# Arabidopsis thaliana At5g11730, At5g11730 [Q9LYF7]

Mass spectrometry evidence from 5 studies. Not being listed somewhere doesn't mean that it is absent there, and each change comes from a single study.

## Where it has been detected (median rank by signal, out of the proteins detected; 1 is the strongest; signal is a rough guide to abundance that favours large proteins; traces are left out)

- whole plant | no. 4500 of 10000 (1 study)
- root | no. 4900 of 7800 (2 studies, 4800 to 4900)
- seed | no. 5100 of 7800 (1 study)

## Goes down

- imbibed (48 h) vs after-ripened seeds, monosomal fraction — seeds of Arabidopsis thaliana accession Cvi-0 — 2.6× (n=3)
- Cvi-0 vs Col-0, imbibed seeds, polysomal fraction — seeds of Arabidopsis thaliana accession Cvi-0 vs seeds of Arabidopsis thaliana accession Col-0 — 2.6× (n=3)